Title: Macaca mulatta SYN1 (Synapsin-1) [H9EU66]

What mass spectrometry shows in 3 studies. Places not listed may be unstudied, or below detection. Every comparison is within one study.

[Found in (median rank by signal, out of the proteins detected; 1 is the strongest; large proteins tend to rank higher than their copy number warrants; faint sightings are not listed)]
- superior temporal gyrus; #46 of 6000 (1 study)
- frontal pole; #49 of 6000 (1 study)
- supramarginal gyrus; #67 of 6200 (1 study)
- hippocampus; #66 of 5800 (1 study)
- entorhinal cortex; #33 of 1300 (1 study)
- dorsolateral prefrontal cortex; #51 of 1100 (1 study)
- hypothalamus; #120 of 6100 (1 study)
- primary visual cortex; #67 of 1200 (1 study)
- pituitary gland; #2400 of 7200 (1 study)
- adrenal gland; #4000 of 7100 (1 study)

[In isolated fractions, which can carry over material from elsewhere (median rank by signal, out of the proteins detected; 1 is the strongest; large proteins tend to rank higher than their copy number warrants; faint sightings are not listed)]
- prefrontal cortex, heat-stable fraction; #48 of 1200 (1 study)